## Arabidopsis thaliana PPI1 – Proton pump-interactor 1

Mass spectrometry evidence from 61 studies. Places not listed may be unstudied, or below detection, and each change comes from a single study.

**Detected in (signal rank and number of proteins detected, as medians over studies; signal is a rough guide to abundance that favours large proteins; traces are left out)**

- mature pollen; rank 360 of 3700 (1 study)
- cell suspension culture; rank 480 of 4800 (1 study)
- seed; rank 480 of 4400 (2 studies, 430 to 520)
- dry seed; rank 400 of 2800 (1 study)
- embryo; rank 530 of 1900 (1 study)
- leaf epidermis (Arabidopsis thaliana with Fusarium graminearum); rank 760 of 3600 (1 study)
- cultured cells; rank 790 of 3500 (3 studies, 680 to 1200)
- leaf epidermis; rank 870 of 3700 (1 study)
- seedling; rank 1000 of 4200 (18 studies, middle half 500 to 1800)
- root; rank 1200 of 5700 (6 studies, 540 to 3000)
- leaf; rank 1000 of 3100 (7 studies, 570 to 2000)
- whole plant; rank 1200 of 4600 (5 studies, 650 to 2000)
- leaf trichomes; rank 570 of 940 (1 study)
- shoot; rank 1500 of 5200 (4 studies, 1000 to 3800)
- rosette; rank 1400 of 3100 (4 studies, 510 to 1800)

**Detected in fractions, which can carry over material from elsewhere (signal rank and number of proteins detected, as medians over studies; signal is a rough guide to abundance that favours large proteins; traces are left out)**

- root, plasma membrane; rank 120 of 4800 (1 study)
- seed, polysomes; rank 210 of 5300 (1 study)
- seed, monosomes; rank 450 of 6300 (1 study)
- chloroplasts; rank 400 of 3700 (1 study)
- leaf, membranes; rank 340 of 2000 (2 studies, 60 to 630)
- inflorescence, nuclei-enriched extract; rank 690 of 3200 (1 study)

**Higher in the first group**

- cold (5 °C, 7 days) at low light vs 20 °C at standard light, both with dexamethasone, in leaves of hydroponically grown Arabidopsis thaliana plants carrying dexamethasone-inducible Agrobacterium ipt (DEX:IPT): 4.8-fold
- cold (5 °C, 7 days) in the dark vs 20 °C at standard light, both with dexamethasone, in leaves of hydroponically grown Arabidopsis thaliana plants carrying dexamethasone-inducible Agrobacterium ipt (DEX:IPT): 7.1-fold
- pNHP1 line vs wild type, in leaves of 28-day-old Arabidopsis thaliana plants: 2.7-fold (n=3)
- pNHP2 line vs wild type, in leaves of 28-day-old Arabidopsis thaliana plants: 2.9-fold (n=3)
- var1-1 mutant vs wild type, under cold stress at 12 °C, in whole Arabidopsis thaliana plants: 1.5-fold (n=3)
- proUBQ10::sfGFP-MfnG (OMY-producing) vs wild type, in shoots of 14-day-old Arabidopsis thaliana seedlings grown on MS Gelzan plates: 1.7-fold (n=3)

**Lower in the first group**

- YFP-AFP2 overexpression vs dwa1 dwa2 double mutant, both in dwa1 dwa2 background, in dry seeds of Arabidopsis thaliana: 1.5-fold (n=3)
- 24 h white light vs 0 h (etiolated), in whole seedlings of Arabidopsis thaliana Col-0 grown 3 days in the dark: 1.6-fold (n=3)
- 48 h white light vs 0 h (etiolated), in whole seedlings of Arabidopsis thaliana Col-0 grown 3 days in the dark: 1.8-fold (n=3)
- 72 h white light vs 0 h (etiolated), in whole seedlings of Arabidopsis thaliana Col-0 grown 3 days in the dark: 2-fold (n=3)
- 96 h white light vs 0 h (etiolated), in whole seedlings of Arabidopsis thaliana Col-0 grown 3 days in the dark: 1.9-fold (n=3)
- carbon starvation vs control with carbon, in Arabidopsis thaliana Col-0 plants: 2.3-fold (n=4)
- carbon starvation vs control with carbon, in atg5 knockout, in Arabidopsis thaliana plants: 3.6-fold (n=4)
- nitrogen starvation vs control with nitrogen, in atg5 knockout, in Arabidopsis thaliana plants: 1.5-fold (n=4)
- carbon starvation vs control with carbon, in atg7 knockout, in Arabidopsis thaliana plants: 2.6-fold (n=4)
- carbon starvation vs control with carbon, in atg8 nine-gene mutant, in Arabidopsis thaliana plants: 2.9-fold (n=4)

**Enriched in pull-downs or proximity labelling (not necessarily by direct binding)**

- UV crosslinked vs non-crosslinked oligo(dT) capture, in oligo(dT) RNA interactome capture pull-downs from leaves of mature Arabidopsis thaliana Col-0 plants: 18-fold (n=4)
- CASP1-TurboID vs plasma membrane TurboID (SYP122), in streptavidin pull-downs from roots of Arabidopsis thaliana seedlings fed biotin: 7.1-fold (n=3)
- PNET1-TurboID pull-down vs wild type, in streptavidin pull-downs of biotinylated proteins from 4-day-old Arabidopsis thaliana seedlings: 2-fold (n=2)